**VPS26B (VPS26, retromer complex component B), Sus scrofa**

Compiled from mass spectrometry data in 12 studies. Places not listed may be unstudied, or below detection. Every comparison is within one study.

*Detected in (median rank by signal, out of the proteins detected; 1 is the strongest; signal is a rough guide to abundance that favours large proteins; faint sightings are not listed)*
  right atrium	no. 1000 of 5200 (1 study)
  right ventricle	no. 1100 of 5000 (1 study)
  left atrium	no. 1100 of 5200 (1 study)
  left ventricle	no. 1100 of 5000 (1 study)
  cerebral cortex	no. 1500 of 4600 (1 study)
  caudate nucleus	no. 1800 of 5100 (1 study)
  pancreas	no. 2100 of 6500 (2 studies, 1900 to 2200)
  endometrium	no. 1900 of 5100 (1 study)
  pancreatic ductal organoids	no. 2400 of 8300 (1 study)
  anterior pituitary cells	no. 2100 of 6400 (1 study)
  lung lower lobe	no. 1600 of 3200 (1 study)
  lung	no. 2200 of 6100 (1 study)
  lung upper lobe	no. 1600 of 2900 (1 study)
  granulosa cells	no. 2400 of 3700 (2 studies, 2000 to 2800)
  longissimus dorsi muscle	no. 3300 of 5100 (1 study)

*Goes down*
  6 months vs 0 months old, large-body Lijiang pigs [longissimus dorsi muscle of large-body Lijiang pigs]: 1.7x (n=3)